# Oryza sativa GME-2, GDP-mannose 3,5-epimerase 2 [Q2R1V8]

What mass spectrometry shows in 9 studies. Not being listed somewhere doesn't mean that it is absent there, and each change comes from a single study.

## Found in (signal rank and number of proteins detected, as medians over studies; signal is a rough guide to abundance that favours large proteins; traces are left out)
* leaf (Oryza sativa with Magnaporthe oryzae) [#120 of 2300 (1 study)]
* leaf [#330 of 6800 (6 studies, 180 to 1800)]
* seed [#1100 of 6000 (1 study)]
* shoot (Oryza sativa with Rhizoctonia solani) [#950 of 4300 (1 study)]
* shoot [#1000 of 4300 (1 study)]
* seedling [#1200 of 4200 (1 study)]

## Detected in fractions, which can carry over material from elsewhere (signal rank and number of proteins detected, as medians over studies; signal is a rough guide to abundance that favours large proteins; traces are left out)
* shoot, extracellular vesicles [#980 of 3900 (1 study)]

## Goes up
* Schizotetranychus oryzae infestation vs control, in leaves of greenhouse-grown Oryza sativa cv. Nipponbare plants: quantified only in Mite-infested (n=3)

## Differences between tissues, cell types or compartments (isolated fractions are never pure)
* seed vs leaf, in Oryza sativa: 2.1-fold lower (n=3)